== Tubulin beta chain (TUBB1), Sus scrofa ==

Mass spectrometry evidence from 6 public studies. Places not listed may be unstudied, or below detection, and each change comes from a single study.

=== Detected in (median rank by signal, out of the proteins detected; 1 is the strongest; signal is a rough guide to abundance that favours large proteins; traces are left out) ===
- blood plasma [rank 200 of 1000 (1 study)]
- lung [rank 520 of 2800 (2 studies, 360 to 670)]
- cerebral cortex [rank 1200 of 4600 (1 study)]
- lung upper lobe [rank 1600 of 2900 (1 study)]
- lung lower lobe [rank 1700 of 3200 (1 study)]
- lung [rank 2600 of 6100 (1 study)]